**glycerol-3-phosphate phosphatase (XP_003481157.2), Sus scrofa**

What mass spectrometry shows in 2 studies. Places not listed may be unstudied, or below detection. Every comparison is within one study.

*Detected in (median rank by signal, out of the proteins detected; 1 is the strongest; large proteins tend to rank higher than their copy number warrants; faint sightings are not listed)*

• skeletal muscle (thigh)	no. 370 of 1700 (1 study)
• skeletal muscle (upper arm)	no. 410 of 1600 (1 study)
• triceps brachii muscle	no. 340 of 950 (1 study)
• biceps femoris muscle	no. 340 of 910 (1 study)
• skeletal muscle	no. 530 of 1800 (2 studies, 470 to 590)
• heart	no. 690 of 1700 (1 study)

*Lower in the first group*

• DMD exon 52 deletion vs wild type, younger than 1 week, in skeletal muscle of domestic pigs: 1.8x (n=4)
• DMD exon 52 deletion vs wild type, 4 months old, in skeletal muscle of domestic pigs: 1.6x (n=4)